Apple domain-containing protein (G3NX96) in Gasterosteus aculeatus

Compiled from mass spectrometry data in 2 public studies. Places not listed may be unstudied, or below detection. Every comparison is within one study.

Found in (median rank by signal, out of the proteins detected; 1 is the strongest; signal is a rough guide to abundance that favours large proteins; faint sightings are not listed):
body cavity fluid (Gasterosteus aculeatus with Schistocephalus solidus)  no. 20 of 180 (1 study)
body cavity fluid  no. 22 of 150 (1 study)
gill  no. 300 of 1200 (1 study)